**Bos taurus SPTBN1 Spectrin beta chain**

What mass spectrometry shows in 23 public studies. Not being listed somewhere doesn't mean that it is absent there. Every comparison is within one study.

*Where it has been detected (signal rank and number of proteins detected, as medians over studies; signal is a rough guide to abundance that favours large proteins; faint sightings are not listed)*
cerebral cortex [rank 2 of 1200 (1 study)]
arcuate nucleus [rank 7 of 4300 (1 study)]
rumen epithelium [rank 17 of 3000 (1 study)]
kidney [rank 38 of 5200 (1 study)]
anterior pituitary [rank 50 of 3800 (1 study)]
MDBK cells [rank 50 of 3100 (1 study)]
testis [rank 68 of 4400 (1 study)]
MDBK cells (Bos taurus with Caprine alphaherpesvirus 1) [rank 63 of 3100 (1 study)]
4-6 cell embryo [rank 71 of 1600 (1 study)]
peripheral blood lymphocytes [rank 84 of 1900 (1 study)]
corpus luteum [rank 140 of 1700 (1 study)]
endometrial epithelial cells [rank 150 of 1700 (1 study)]
8-12 cell embryo [rank 160 of 1600 (1 study)]
embryo [rank 350 of 1700 (1 study)]
submandibular gland [rank 570 of 3100 (1 study)]
skeletal muscle [rank 460 of 940 (1 study)]
oocytes [rank 540 of 840 (1 study)]
cumulus cells [rank 920 of 2100 (1 study)]
blastocyst [rank 1400 of 2300 (1 study)]

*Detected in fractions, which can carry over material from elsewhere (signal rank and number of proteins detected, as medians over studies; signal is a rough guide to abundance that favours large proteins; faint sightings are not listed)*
lens cortex, insoluble fraction [rank 8 of 1200 (1 study)]
lens cortex, soluble fraction [rank 21 of 710 (1 study)]
BL20 cells, extracellular vesicles (Bos taurus with Theileria annulata) [rank 82 of 810 (1 study)]
heart, mitochondria [rank 340 of 3500 (1 study)]
ovarian cortex, decellularized extracellular matrix [rank 270 of 1900 (1 study)]
oviduct, decellularized extracellular matrix [rank 340 of 2500 (1 study)]
endometrium, decellularized extracellular matrix [rank 310 of 1900 (1 study)]
uterine fluid, extracellular vesicles [rank 290 of 1600 (2 studies, 45 to 530)]
ovarian medulla, decellularized extracellular matrix [rank 340 of 2200 (1 study)]

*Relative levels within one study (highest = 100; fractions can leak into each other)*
4-6 cell embryo 100, 8-12 cell embryo 55, blastocyst 4

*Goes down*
pools of 4 in vivo-developed embryos from Holstein donor cows | blastocyst vs 8-12 cell stage | 6.9× (n=4)

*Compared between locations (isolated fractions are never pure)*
insoluble fraction of lens cortex fiber cells from bovine lenses | outer cortex region 1 vs outer cortex region 2 | 2.3× lower (n=4)
soluble fraction of lens cortex fiber cells from bovine lenses | outer cortex region 1 vs outer cortex region 2 | 1.8× lower (n=4)